# VCAM1 co-immunoprecipitation from mouse hippocampal synaptosomes versus control IgG

Synaptosomes are resealed nerve-terminal particles isolated from brain tissue by fractionation. Here they were prepared from mouse hippocampus and used for immunoprecipitation with an antibody against VCAM1 or with a non-specific control IgG. VCAM1 is an immunoglobulin-superfamily adhesion molecule best known from activated blood vessel lining, where it binds the integrin VLA-4. Proteins enriched over the IgG control are candidate VCAM1 partners in this preparation.

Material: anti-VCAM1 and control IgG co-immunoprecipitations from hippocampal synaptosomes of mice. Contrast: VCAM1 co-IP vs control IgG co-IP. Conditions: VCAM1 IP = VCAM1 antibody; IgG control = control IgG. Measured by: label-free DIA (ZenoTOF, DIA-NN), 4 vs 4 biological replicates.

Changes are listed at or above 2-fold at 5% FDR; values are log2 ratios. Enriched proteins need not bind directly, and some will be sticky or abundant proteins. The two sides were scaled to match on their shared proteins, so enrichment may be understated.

Of 1582 proteins tested, 17 were enriched.

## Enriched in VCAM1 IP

| gene name | log2 fold change | replicates agreeing |
| --- | --- | --- |
| Aqp4 | +6.1 | 4/4 |
| Prrt1 | +5.2 | 4/4 |
| Khdrbs1 | +2.8 | 4/4 |
| Ssbp1 | +2.0 | 4/4 |
| Banf1 | +1.8 | 4/4 |
| Aak1 | +1.4 | 4/4 |
| Tfam | +1.2 | 4/4 |
| Tfg | +1.1 | 4/4 |
| Itm2b | +1.1 | 4/4 |
| Gls | +1.1 | 4/4 |
| Rapgef2 | +1.0 | 4/4 |
| Pitpnm2 | +1.0 | 4/4 |

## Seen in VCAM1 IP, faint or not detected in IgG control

| gene | replicates detected |
| --- | --- |
| Vcam1 | 4/4 |
| Igdcc4 | 4/4 |
| Aldh7a1 | 4/4 |
| Cd2ap | 4/4 |
| Chgb | 4/4 |

The bait, VCAM1, was detected only with the specific antibody. The water channel aquaporin-4, which sits mainly in astrocyte endfeet around blood vessels, shows the strongest enrichment, and the AMPA receptor-associated protein PRRT1 is also enriched. Synaptosome fractions carry glial and vascular membranes as well as nerve terminals, so co-enrichment does not place an interaction at the synapse.